Macaca fascicularis ADAM metallopeptidase domain 22 (ADAM22) [A0A2K5U8N8]

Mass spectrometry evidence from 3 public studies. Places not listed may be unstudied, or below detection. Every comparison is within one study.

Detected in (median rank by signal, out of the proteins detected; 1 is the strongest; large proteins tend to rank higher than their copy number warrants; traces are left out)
• cerebral cortex — rank 650 of 5300 (1 study)
• cerebrospinal fluid — rank 280 of 640 (1 study)
• spinal cord — rank 960 of 5200 (1 study)

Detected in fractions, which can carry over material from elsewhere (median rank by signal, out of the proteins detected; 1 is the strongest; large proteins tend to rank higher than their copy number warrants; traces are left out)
• cerebral cortex, synaptosomes — rank 570 of 7900 (1 study)